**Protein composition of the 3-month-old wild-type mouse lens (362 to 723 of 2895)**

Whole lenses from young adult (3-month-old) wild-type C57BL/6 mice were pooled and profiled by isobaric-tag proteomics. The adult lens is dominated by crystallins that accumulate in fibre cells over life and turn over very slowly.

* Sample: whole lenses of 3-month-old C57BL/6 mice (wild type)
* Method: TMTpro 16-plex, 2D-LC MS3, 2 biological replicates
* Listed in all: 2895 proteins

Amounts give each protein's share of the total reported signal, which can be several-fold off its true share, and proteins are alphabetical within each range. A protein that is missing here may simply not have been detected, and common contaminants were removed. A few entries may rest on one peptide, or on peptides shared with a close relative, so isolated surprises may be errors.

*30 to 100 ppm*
{"gene name": "Aars1", "description": "Alanine--tRNA ligase, cytoplasmic"}
{"gene name": "Abce1", "description": "ATP-binding cassette sub-family E member 1"}
{"gene name": "Acly", "description": "ATP-citrate synthase"}
{"gene name": "Actn2", "description": "Alpha-actinin-2"}
{"gene name": "Actr1a", "description": "Alpha-centractin"}
{"gene name": "Actr3", "description": "Actin-related protein 3"}
{"gene name": "Add1", "description": "Alpha-adducin"}
{"gene name": "Adk", "description": "Adenosine kinase"}
{"gene name": "Adsl", "description": "Adenylosuccinate lyase"}
{"gene name": "Akr1e2", "description": "1,5-anhydro-D-fructose reductase"}
{"gene name": "Aldh3a1", "description": "Aldehyde dehydrogenase, dimeric NADP-preferring"}
{"gene name": "Amph", "description": "Amphiphysin"}
{"gene name": "Anp32a", "description": "Acidic leucine-rich nuclear phosphoprotein 32 family member A"}
{"gene name": "Ap1b1", "description": "AP-1 complex subunit beta-1"}
{"gene name": "Ap2s1", "description": "AP-2 complex subunit sigma"}
{"gene name": "Apeh", "description": "Acylamino-acid-releasing enzyme"}
{"gene name": "Arf1", "description": "ADP-ribosylation factor 1"}
{"gene name": "Arhgap1", "description": "Rho GTPase-activating protein 1"}
{"gene name": "Arhgdia", "description": "Rho GDP-dissociation inhibitor 1"}
{"gene name": "Arpc1a", "description": "Actin-related protein 2/3 complex subunit 1A"}
{"gene name": "Arpc2", "description": "Actin-related protein 2/3 complex subunit 2"}
{"gene name": "Arpc4", "description": "Actin-related protein 2/3 complex subunit 4"}
{"gene name": "Atp5pb", "description": "ATP synthase peripheral stalk subunit b, mitochondrial"}
{"gene name": "Atp6v1a", "description": "V-type proton ATPase catalytic subunit A"}
{"gene name": "Atp6v1e1", "description": "V-type proton ATPase subunit E 1"}
{"gene name": "Atxn10", "description": "Ataxin-10"}
{"gene name": "Blvra", "description": "Biliverdin reductase A"}
{"gene name": "Bzw1", "description": "eIF5-mimic protein 2"}
{"gene name": "Ca2", "description": "Carbonic anhydrase 2"}
{"gene name": "Cab39", "description": "Calcium-binding protein 39"}
{"gene name": "Cacybp", "description": "Calcyclin-binding protein"}
{"gene name": "Cadm1", "description": "Cell adhesion molecule 1"}
{"gene name": "Calm1", "description": "Calmodulin-1"}
{"gene name": "Calr", "description": "Calreticulin"}
{"gene name": "Camk2d", "description": "Calcium/calmodulin-dependent protein kinase type II subunit delta"}
{"gene name": "Cand2", "description": "Cullin-associated NEDD8-dissociated protein 2"}
{"gene name": "Canx", "description": "Calnexin"}
{"gene name": "Cat", "description": "Catalase"}
{"gene name": "Cav1", "description": "Caveolin-1"}
{"gene name": "Cbr1", "description": "Carbonyl reductase [NADPH] 1"}
{"gene name": "Cfl2", "description": "Cofilin-2"}
{"gene name": "Chordc1", "description": "Cysteine and histidine-rich domain-containing protein 1"}
{"gene name": "Ckap5", "description": "Cytoskeleton-associated protein 5"}
{"gene name": "Cltb", "description": "Clathrin light chain B"}
{"gene name": "Cnn3", "description": "Calponin-3"}
{"gene name": "Copb1", "description": "Coatomer subunit beta"}
{"gene name": "Copb2", "description": "Coatomer subunit beta'"}
{"gene name": "Cops5", "description": "COP9 signalosome complex subunit 5"}
{"gene name": "Cops6", "description": "COP9 signalosome complex subunit 6"}
{"gene name": "Coro1c", "description": "Coronin-1C"}
{"gene name": "Cox4i1", "description": "Cytochrome c oxidase subunit 4 isoform 1, mitochondrial"}
{"gene name": "Cse1l", "description": "Exportin-2"}
{"gene name": "Csnk2a1", "description": "Casein kinase II subunit alpha"}
{"gene name": "Ctnna1", "description": "Catenin alpha-1"}
{"gene name": "Cttn", "description": "Src substrate cortactin"}
{"gene name": "Cul1", "description": "Cullin-1"}
{"gene name": "Cul4a", "description": "Cullin-4A"}
{"gene name": "Cul5", "description": "Cullin-5"}
{"gene name": "Cxadr", "description": "Coxsackievirus and adenovirus receptor homolog"}
{"gene name": "Czib", "description": "CXXC motif containing zinc binding protein"}
{"gene name": "Dbn1", "description": "Drebrin"}
{"gene name": "Dctn2", "description": "Dynactin subunit 2"}
{"gene name": "Ddx1", "description": "ATP-dependent RNA helicase DDX1"}
{"gene name": "Dld", "description": "Dihydrolipoyl dehydrogenase, mitochondrial"}
{"gene name": "Dnajc13", "description": "DnaJ heat shock protein family (Hsp40) member C13"}
{"gene name": "Dnase2b", "description": "Deoxyribonuclease-2-beta"}
{"gene name": "Dnpep", "description": "Aspartyl aminopeptidase"}
{"gene name": "Dpp3", "description": "Dipeptidyl peptidase 3"}
{"gene name": "Dst", "description": "Dystonin"}
{"gene name": "Dync1li1", "description": "Cytoplasmic dynein 1 light intermediate chain 1"}
{"gene name": "Eef1b", "description": "Elongation factor 1-beta"}
{"gene name": "Eef1d", "description": "Elongation factor 1-delta"}
{"gene name": "Eif1ax", "description": "Eukaryotic translation initiation factor 1A, X-chromosomal"}
{"gene name": "Eif2s2", "description": "Eukaryotic translation initiation factor 2 subunit 2"}
{"gene name": "Eif3d", "description": "Eukaryotic translation initiation factor 3 subunit D"}
{"gene name": "Eif3h", "description": "Eukaryotic translation initiation factor 3 subunit H"}
{"gene name": "Eif3i", "description": "Eukaryotic translation initiation factor 3 subunit I"}
{"gene name": "Eif3j1", "description": "Eukaryotic translation initiation factor 3 subunit J-A"}
{"gene name": "Eif3k", "description": "Eukaryotic translation initiation factor 3 subunit K"}
{"gene name": "Eif3m", "description": "Eukaryotic translation initiation factor 3 subunit M"}
{"gene name": "Eif4g1", "description": "Eukaryotic translation initiation factor 4 gamma 1"}
{"gene name": "Ephx2", "description": "Bifunctional epoxide hydrolase 2"}
{"gene name": "Erp29", "description": "Endoplasmic reticulum resident protein 29"}
{"gene name": "Farsa", "description": "Phenylalanine--tRNA ligase alpha subunit"}
{"gene name": "Fkbp3", "description": "Peptidyl-prolyl cis-trans isomerase FKBP3"}
{"gene name": "Fkbp4", "description": "Peptidyl-prolyl cis-trans isomerase FKBP4"}
{"gene name": "Flot2", "description": "Flotillin-2"}
{"gene name": "Gamt", "description": "Guanidinoacetate N-methyltransferase"}
{"gene name": "Ganab", "description": "Neutral alpha-glucosidase AB"}
{"gene name": "Gart", "description": "Trifunctional purine biosynthetic protein adenosine-3"}
{"gene name": "Gclm", "description": "Glutamate--cysteine ligase regulatory subunit"}
{"gene name": "Gcn1", "description": "Stalled ribosome sensor GCN1"}
{"gene name": "Gdi1", "description": "Rab GDP dissociation inhibitor alpha"}
{"gene name": "Ggct", "description": "Gamma-glutamylcyclotransferase"}
{"gene name": "Gipc1", "description": "PDZ domain-containing protein GIPC1"}
{"gene name": "Gja3", "description": "Gap junction alpha-3 protein"}
{"gene name": "Glrx3", "description": "Glutaredoxin-3"}
{"gene name": "Gmfb", "description": "Glia maturation factor beta"}
{"gene name": "Gnb1", "description": "Guanine nucleotide-binding protein G(I)/G(S)/G(T) subunit beta-1"}
{"gene name": "Got2", "description": "Aspartate aminotransferase, mitochondrial"}
{"gene name": "Gps1", "description": "COP9 signalosome complex subunit 1"}
{"gene name": "Gpx4", "description": "Phospholipid hydroperoxide glutathione peroxidase GPX4"}
{"gene name": "Grb2", "description": "Growth factor receptor-bound protein 2"}
{"gene name": "Grhpr", "description": "Glyoxylate reductase/hydroxypyruvate reductase"}
{"gene name": "Gstm2", "description": "Glutathione S-transferase Mu 2"}
{"gene name": "Gyg1", "description": "Glycogenin-1"}
{"gene name": "Hars1", "description": "Histidine--tRNA ligase, cytoplasmic"}
{"gene name": "Hdhd2", "description": "Haloacid dehalogenase-like hydrolase domain-containing protein 2"}
{"gene name": "Hectd1", "description": "E3 ubiquitin-protein ligase HECTD1"}
{"gene name": "Herc4", "description": "Probable E3 ubiquitin-protein ligase HERC4"}
{"gene name": "Hnrnpa2b1", "description": "Heterogeneous nuclear ribonucleoproteins A2/B1"}
{"gene name": "Hnrnpd", "description": "Heterogeneous nuclear ribonucleoprotein D0"}
{"gene name": "Hnrnpm", "description": "Heterogeneous nuclear ribonucleoprotein M"}
{"gene name": "Hprt1", "description": "Hypoxanthine-guanine phosphoribosyltransferase"}
{"gene name": "Hspa4l", "description": "Heat shock 70 kDa protein 4L"}
{"gene name": "Hspg2", "description": "Basement membrane-specific heparan sulfate proteoglycan core protein"}
{"gene name": "Impdh2", "description": "Inosine-5'-monophosphate dehydrogenase 2"}
{"gene name": "Iqsec1", "description": "IQ motif and SEC7 domain-containing protein 1"}
{"gene name": "Itpa", "description": "Inosine triphosphate pyrophosphatase"}
{"gene name": "Ivns1abp", "description": "Influenza virus NS1A-binding protein homolog"}
{"gene name": "Kars1", "description": "Lysine--tRNA ligase"}
{"gene name": "Klc1", "description": "Kinesin light chain 1"}
{"gene name": "Lctl", "description": "Lactase-like protein"}
{"gene name": "Lims1", "description": "LIM and senescent cell antigen-like-containing domain protein 1"}
{"gene name": "Lmnb1", "description": "Lamin-B1"}
{"gene name": "Mapk3", "description": "Mitogen-activated protein kinase 3"}
{"gene name": "Mapre1", "description": "Microtubule-associated protein RP/EB family member 1"}
{"gene name": "Mdh2", "description": "Malate dehydrogenase, mitochondrial"}
{"gene name": "Me1", "description": "NADP-dependent malic enzyme"}
{"gene name": "Memo1", "description": "Protein MEMO1"}
{"gene name": "Mettl26", "description": "Methyltransferase-like 26"}
{"gene name": "Mif", "description": "Macrophage migration inhibitory factor"}
{"gene name": "Mocs2", "description": "Molybdopterin synthase catalytic subunit"}
{"gene name": "Msn", "description": "Moesin"}
{"gene name": "Myl6", "description": "Myosin light polypeptide 6"}
{"gene name": "Naa50", "description": "N-alpha-acetyltransferase 50"}
{"gene name": "Naxd", "description": "ATP-dependent (S)-NAD(P)H-hydrate dehydratase"}
{"gene name": "Ncam1", "description": "Neural cell adhesion molecule 1"}
{"gene name": "Ncl", "description": "Nucleolin"}
{"gene name": "Ndufa13", "description": "NADH dehydrogenase [ubiquinone] 1 alpha subcomplex subunit 13"}
{"gene name": "Nedd4", "description": "E3 ubiquitin-protein ligase NEDD4"}
{"gene name": "Nek7", "description": "Serine/threonine-protein kinase Nek7"}
{"gene name": "Nek9", "description": "Serine/threonine-protein kinase Nek9"}
{"gene name": "Nid1", "description": "Nidogen-1"}
{"gene name": "Nit2", "description": "Omega-amidase NIT2"}
{"gene name": "Nrcam", "description": "Neuronal cell adhesion molecule"}
{"gene name": "Nudc", "description": "Nuclear migration protein nudC"}
{"gene name": "Nudt16l1", "description": "Tudor-interacting repair regulator protein"}
{"gene name": "Nxn", "description": "Nucleoredoxin"}
{"gene name": "Oga", "description": "Protein O-GlcNAcase"}
{"gene name": "Osbp", "description": "Oxysterol-binding protein 1"}
{"gene name": "Pacsin3", "description": "Protein kinase C and casein kinase II substrate protein 3"}
{"gene name": "Pafah1b2", "description": "Platelet-activating factor acetylhydrolase IB subunit alpha2"}
{"gene name": "Pafah1b3", "description": "Platelet-activating factor acetylhydrolase IB subunit alpha1"}
{"gene name": "Pcbd1", "description": "Pterin-4-alpha-carbinolamine dehydratase"}
{"gene name": "Pcbp1", "description": "Poly(rC)-binding protein 1"}
{"gene name": "Pcbp2", "description": "Poly(rC)-binding protein 2"}
{"gene name": "Pea15", "description": "Astrocytic phosphoprotein PEA-15"}
{"gene name": "Pfn2", "description": "Profilin-2"}
{"gene name": "Pgls", "description": "6-phosphogluconolactonase"}
{"gene name": "Pitrm1", "description": "Presequence protease, mitochondrial"}
{"gene name": "Plaa", "description": "Phospholipase A-2-activating protein"}
{"gene name": "Plaat3", "description": "Phospholipase A and acyltransferase 3"}
{"gene name": "Ppid", "description": "Peptidyl-prolyl cis-trans isomerase D"}
{"gene name": "Ppm1f", "description": "Protein phosphatase 1F"}
{"gene name": "Prkaca", "description": "cAMP-dependent protein kinase catalytic subunit alpha"}
{"gene name": "Psmb2", "description": "Proteasome subunit beta type-2"}
{"gene name": "Psmb4", "description": "Proteasome subunit beta type-4"}
{"gene name": "Psmb7", "description": "Proteasome subunit beta type-7"}
{"gene name": "Psmc6", "description": "26S proteasome regulatory subunit 10B"}
{"gene name": "Psmd12", "description": "26S proteasome non-ATPase regulatory subunit 12"}
{"gene name": "Psmd5", "description": "26S proteasome non-ATPase regulatory subunit 5"}
{"gene name": "Psmd7", "description": "26S proteasome non-ATPase regulatory subunit 7"}
{"gene name": "Psmd8", "description": "26S proteasome non-ATPase regulatory subunit 8"}
{"gene name": "Psme4", "description": "Proteasome activator complex subunit 4"}
{"gene name": "Ptpn11", "description": "Tyrosine-protein phosphatase non-receptor type 11"}
{"gene name": "Ptpra", "description": "Receptor-type tyrosine-protein phosphatase alpha"}
{"gene name": "Pura", "description": "Transcriptional activator protein Pur-alpha"}
{"gene name": "Qars1", "description": "Glutamine--tRNA ligase"}
{"gene name": "Qdpr", "description": "Dihydropteridine reductase"}
{"gene name": "Rab10", "description": "Ras-related protein Rab-10"}
{"gene name": "Rab11a", "description": "Ras-related protein Rab-11A"}
{"gene name": "Rab1a", "description": "Ras-related protein Rab-1A"}
{"gene name": "Rad23b", "description": "UV excision repair protein RAD23 homolog B"}
{"gene name": "Rala", "description": "Ras-related protein Ral-A"}
{"gene name": "Rida", "description": "2-iminobutanoate/2-iminopropanoate deaminase"}
{"gene name": "Rpl10", "description": "Large ribosomal subunit protein uL16"}
{"gene name": "Rpl11", "description": "Large ribosomal subunit protein uL5"}
{"gene name": "Rpl12", "description": "Large ribosomal subunit protein uL11"}
{"gene name": "Rpl13", "description": "Large ribosomal subunit protein eL13"}
{"gene name": "Rpl13a", "description": "Large ribosomal subunit protein uL13"}
{"gene name": "Rpl14", "description": "Large ribosomal subunit protein eL14"}
{"gene name": "Rpl19", "description": "Large ribosomal subunit protein eL19"}
{"gene name": "Rpl21", "description": "Large ribosomal subunit protein eL21"}
{"gene name": "Rpl26", "description": "Large ribosomal subunit protein uL24"}
{"gene name": "Rpl27a", "description": "Large ribosomal subunit protein uL15"}
{"gene name": "Rpl28", "description": "Large ribosomal subunit protein eL28"}
{"gene name": "Rpl36a", "description": "Large ribosomal subunit protein eL42"}
{"gene name": "Rpl37a", "description": "Large ribosomal subunit protein eL43"}
{"gene name": "Rpl38", "description": "Large ribosomal subunit protein eL38"}
{"gene name": "Rpl9", "description": "Large ribosomal subunit protein uL6"}
{"gene name": "Rplp2", "description": "Large ribosomal subunit protein P2"}
{"gene name": "Rps11", "description": "Small ribosomal subunit protein uS17"}
{"gene name": "Rps13", "description": "Small ribosomal subunit protein uS15"}
{"gene name": "Rps14", "description": "Small ribosomal subunit protein uS11"}
{"gene name": "Rps15", "description": "Small ribosomal subunit protein uS19"}
{"gene name": "Rps15a", "description": "Small ribosomal subunit protein uS8"}
{"gene name": "Rps18", "description": "Small ribosomal subunit protein uS13"}
{"gene name": "Rps20", "description": "Small ribosomal subunit protein uS10"}
{"gene name": "Rps25", "description": "Small ribosomal subunit protein eS25"}
{"gene name": "Rps6", "description": "Small ribosomal subunit protein eS6"}
{"gene name": "Rps8", "description": "Small ribosomal subunit protein eS8"}
{"gene name": "Rps9", "description": "Small ribosomal subunit protein uS4"}
{"gene name": "Rragc", "description": "Ras-related GTP-binding protein C"}
{"gene name": "Rtcb", "description": "RNA-splicing ligase RtcB homolog"}
{"gene name": "S100a4", "description": "Protein S100-A4"}
{"gene name": "Sbds", "description": "Ribosome maturation protein SBDS"}
{"gene name": "Scrn1", "description": "Secernin-1"}
{"gene name": "Septin2", "description": "Septin-2"}
{"gene name": "Serbp1", "description": "SERPINE1 mRNA-binding protein 1"}
{"gene name": "Serpinb6", "description": "Serpin B6"}
{"gene name": "Serpinh1", "description": "Serpin H1"}
{"gene name": "Slc25a3", "description": "Solute carrier family 25 member 3"}
{"gene name": "Slc25a4", "description": "ADP/ATP translocase 1"}
{"gene name": "Slc3a2", "description": "Amino acid transporter heavy chain SLC3A2"}
{"gene name": "Smco3", "description": "Single-pass membrane and coiled-coil domain-containing protein 3"}
{"gene name": "Snd1", "description": "Staphylococcal nuclease domain-containing protein 1"}
{"gene name": "Snta1", "description": "Alpha-1-syntrophin"}
{"gene name": "Snx1", "description": "Sorting nexin-1"}
{"gene name": "Snx5", "description": "Sorting nexin-5"}
{"gene name": "Snx6", "description": "Sorting nexin-6"}
{"gene name": "Sorbs1", "description": "Sorbin and SH3 domain-containing protein 1"}
{"gene name": "Spr", "description": "Sepiapterin reductase"}
{"gene name": "Sri", "description": "Sorcin"}
{"gene name": "St13", "description": "Hsc70-interacting protein"}
{"gene name": "Strap", "description": "Serine-threonine kinase receptor-associated protein"}
{"gene name": "Syncrip", "description": "Heterogeneous nuclear ribonucleoprotein Q"}
{"gene name": "Tardbp", "description": "TAR DNA-binding protein 43"}
{"gene name": "Tars1", "description": "Threonine--tRNA ligase 1, cytoplasmic"}
{"gene name": "Tbcd", "description": "Tubulin-specific chaperone D"}
{"gene name": "Tln2", "description": "Talin-2"}
{"gene name": "Tpp2", "description": "Tripeptidyl-peptidase 2"}
{"gene name": "Trim28", "description": "Transcription intermediary factor 1-beta"}
{"gene name": "Tsn", "description": "Translin"}
{"gene name": "Tubb2b", "description": "Tubulin beta-2B chain"}
{"gene name": "Tubb4a", "description": "Tubulin beta-4A chain"}
{"gene name": "Tubb6", "description": "Tubulin beta-6 chain"}
{"gene name": "Twf1", "description": "Twinfilin-1"}
{"gene name": "Ube2k", "description": "Ubiquitin-conjugating enzyme E2 K"}
{"gene name": "Ube2l3", "description": "Ubiquitin-conjugating enzyme E2 L3"}
{"gene name": "Ube2v1", "description": "Ubiquitin-conjugating enzyme E2 variant 1"}
{"gene name": "Ubr4", "description": "E3 ubiquitin-protein ligase UBR4"}
{"gene name": "Ufc1", "description": "Ubiquitin-fold modifier-conjugating enzyme 1"}
{"gene name": "Ugp2", "description": "UTP--glucose-1-phosphate uridylyltransferase"}
{"gene name": "Vars1", "description": "Valine--tRNA ligase"}
{"gene name": "Vat1", "description": "Synaptic vesicle membrane protein VAT-1 homolog"}
{"gene name": "Vcl", "description": "Vinculin"}
{"gene name": "Vdac1", "description": "Non-selective voltage-gated ion channel VDAC1"}
{"gene name": "Vdac2", "description": "Non-selective voltage-gated ion channel VDAC2"}
{"gene name": "Vps29", "description": "Vacuolar protein sorting-associated protein 29"}
{"gene name": "Vps35", "description": "Vacuolar protein sorting-associated protein 35"}
{"gene name": "Wars1", "description": "Tryptophan--tRNA ligase, cytoplasmic"}
{"gene name": "Xpo7", "description": "Exportin-7"}
{"gene name": "Ywhaq", "description": "14-3-3 protein theta"}

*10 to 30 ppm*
{"gene": "Actr10", "protein name": "Actin-related protein 10"}
{"gene": "Adprh", "protein name": "ADP-ribosylhydrolase ARH1"}
{"gene": "Aimp1", "protein name": "Aminoacyl tRNA synthase complex-interacting multifunctional protein 1"}
{"gene": "Ak1", "protein name": "Adenylate kinase isoenzyme 1"}
{"gene": "Ap1g1", "protein name": "AP-1 complex subunit gamma-1"}
{"gene": "Apip", "protein name": "Methylthioribulose-1-phosphate dehydratase"}
{"gene": "Arcn1", "protein name": "Coatomer subunit delta"}
{"gene": "Arf4", "protein name": "ADP-ribosylation factor 4"}
{"gene": "Arpc3", "protein name": "Actin-related protein 2/3 complex subunit 3"}
{"gene": "Asrgl1", "protein name": "Isoaspartyl peptidase/L-asparaginase"}
{"gene": "Atp2a2", "protein name": "Sarcoplasmic/endoplasmic reticulum calcium ATPase 2"}
{"gene": "Atp5mg", "protein name": "ATP synthase F(0) complex subunit g, mitochondrial"}
{"gene": "Bag5", "protein name": "BAG family molecular chaperone regulator 5"}
{"gene": "Ccdc25", "protein name": "Coiled-coil domain-containing protein 25"}
{"gene": "Cdv3", "protein name": "Protein CDV3"}
{"gene": "Chmp4b", "protein name": "Charged multivesicular body protein 4b"}
{"gene": "Coro1b", "protein name": "Coronin-1B"}
{"gene": "Cpt2", "protein name": "Carnitine O-palmitoyltransferase 2, mitochondrial"}
{"gene": "Cryzl1", "protein name": "Quinone oxidoreductase-like protein 1"}
{"gene": "Cyb5r3", "protein name": "NADH-cytochrome b5 reductase 3"}
{"gene": "Ddx19a", "protein name": "ATP-dependent RNA helicase DDX19A"}
{"gene": "Dnaja2", "protein name": "DnaJ homolog subfamily A member 2"}
{"gene": "Dynll1", "protein name": "Dynein light chain 1, cytoplasmic"}
{"gene": "Eif2a", "protein name": "Eukaryotic translation initiation factor 2A"}
{"gene": "Eif3f", "protein name": "Eukaryotic translation initiation factor 3 subunit F"}
{"gene": "Eif3g", "protein name": "Eukaryotic translation initiation factor 3 subunit G"}
{"gene": "Eif4g2", "protein name": "Eukaryotic translation initiation factor 4 gamma 2"}
{"gene": "Elob", "protein name": "Elongin-B"}
{"gene": "Eloc", "protein name": "Elongin-C"}
{"gene": "Epb41l3", "protein name": "Band 4.1-like protein 3"}
{"gene": "Epha2", "protein name": "Ephrin type-A receptor 2"}
{"gene": "Fh", "protein name": "Fumarate hydratase, mitochondrial"}
{"gene": "Fhl1", "protein name": "Four and a half LIM domains protein 1"}
{"gene": "Flot1", "protein name": "Flotillin-1"}
{"gene": "Fn3k", "protein name": "Fructosamine-3-kinase"}
{"gene": "Gbf1", "protein name": "Golgi-specific brefeldin A-resistance guanine nucleotide exchange factor 1"}
{"gene": "Get3", "protein name": "ATPase GET3"}
{"gene": "Gfpt1", "protein name": "Glutamine--fructose-6-phosphate aminotransferase [isomerizing] 1"}
{"gene": "Gpm6b", "protein name": "Neuronal membrane glycoprotein M6-b"}
{"gene": "Gpx1", "protein name": "Glutathione peroxidase 1"}
{"gene": "Gsta4", "protein name": "Glutathione S-transferase A4"}
{"gene": "H1-5", "protein name": "Histone H1.5"}
{"gene": "Hnrnpc", "protein name": "Heterogeneous nuclear ribonucleoproteins C1/C2"}
{"gene": "Hnrnpl", "protein name": "Heterogeneous nuclear ribonucleoprotein L"}
{"gene": "Hnrnpr", "protein name": "Heterogeneous nuclear ribonucleoprotein R"}
{"gene": "Idi1", "protein name": "Isopentenyl-diphosphate Delta-isomerase 1"}
{"gene": "Ipo4", "protein name": "Importin-4"}
{"gene": "Iqgap1", "protein name": "Ras GTPase-activating-like protein IQGAP1"}
{"gene": "Kpna4", "protein name": "Importin subunit alpha-3"}
{"gene": "Lancl1", "protein name": "Glutathione S-transferase LANCL1"}
{"gene": "Macroh2a1", "protein name": "Core histone macro-H2A.1"}
{"gene": "Mgarp", "protein name": "Protein MGARP"}
{"gene": "Ndufa11", "protein name": "NADH dehydrogenase [ubiquinone] 1 alpha subcomplex subunit 11"}
{"gene": "Ndufb5", "protein name": "NADH dehydrogenase [ubiquinone] 1 beta subcomplex subunit 5, mitochondrial"}
{"gene": "Ndufs7", "protein name": "NADH dehydrogenase [ubiquinone] iron-sulfur protein 7, mitochondrial"}
{"gene": "Niban2", "protein name": "Protein Niban 2"}
{"gene": "Nmt1", "protein name": "Glycylpeptide N-tetradecanoyltransferase 1"}
{"gene": "Nop56", "protein name": "Nucleolar protein 56"}
{"gene": "Nsfl1c", "protein name": "NSFL1 cofactor p47"}
{"gene": "Nutf2", "protein name": "Nuclear transport factor 2"}
{"gene": "Pafah1b1", "protein name": "Platelet-activating factor acetylhydrolase IB subunit beta"}
{"gene": "Pak2", "protein name": "Serine/threonine-protein kinase PAK 2"}
{"gene": "Phb1", "protein name": "Prohibitin 1"}
{"gene": "Phpt1", "protein name": "14 kDa phosphohistidine phosphatase"}
{"gene": "Pnp", "protein name": "Purine nucleoside phosphorylase"}
{"gene": "Pon2", "protein name": "Serum paraoxonase/arylesterase 2"}
{"gene": "Ppp1r7", "protein name": "Protein phosphatase 1 regulatory subunit 7"}
{"gene": "Ppp2r2a", "protein name": "Serine/threonine-protein phosphatase 2A 55 kDa regulatory subunit B alpha isoform"}
{"gene": "Prmt1", "protein name": "Protein arginine N-methyltransferase 1"}
{"gene": "Prmt5", "protein name": "Protein arginine N-methyltransferase 5"}
{"gene": "Ptpa", "protein name": "Serine/threonine-protein phosphatase 2A activator"}
{"gene": "Ptpru", "protein name": "Receptor-type tyrosine-protein phosphatase U"}
{"gene": "Q91V76", "protein name": "Ester hydrolase C11orf54 homolog"}
{"gene": "Rab7a", "protein name": "Ras-related protein Rab-7a"}
{"gene": "Rap1b", "protein name": "Ras-related protein Rap-1b"}
{"gene": "Rbp1", "protein name": "Retinol-binding protein 1"}
{"gene": "Rexo2", "protein name": "Oligoribonuclease, mitochondrial"}
{"gene": "Rpl32", "protein name": "Large ribosomal subunit protein eL32"}
{"gene": "Rpn1", "protein name": "Dolichyl-diphosphooligosaccharide--protein glycosyltransferase subunit 1"}
{"gene": "Rps24", "protein name": "Small ribosomal subunit protein eS24"}
{"gene": "Rtn4", "protein name": "Reticulon-4"}
{"gene": "Septin7", "protein name": "Septin-7"}
{"gene": "Slc25a5", "protein name": "ADP/ATP translocase 2"}
{"gene": "Sms", "protein name": "Spermine synthase"}
{"gene": "Srm", "protein name": "Spermidine synthase"}
{"gene": "Stmn1", "protein name": "Stathmin"}
{"gene": "Surf4", "protein name": "Surfeit locus protein 4"}
{"gene": "Tbca", "protein name": "Tubulin-specific chaperone A"}
{"gene": "Tkfc", "protein name": "Triokinase/FMN cyclase"}
{"gene": "Tmod1", "protein name": "Tropomodulin-1"}
{"gene": "Tpm1", "protein name": "Tropomyosin alpha-1 chain"}
{"gene": "Tpm3-rs7", "protein name": "Tropomyosin 3, related sequence 7"}
{"gene": "Uba3", "protein name": "NEDD8-activating enzyme E1 catalytic subunit"}
{"gene": "Uchl3", "protein name": "Ubiquitin carboxyl-terminal hydrolase isozyme L3"}
{"gene": "Uso1", "protein name": "General vesicular transport factor p115"}
{"gene": "Wbp2", "protein name": "WW domain-binding protein 2"}
{"gene": "Wipi2", "protein name": "WD repeat domain phosphoinositide-interacting protein 2"}
{"gene": "Xpnpep1", "protein name": "Xaa-Pro aminopeptidase 1"}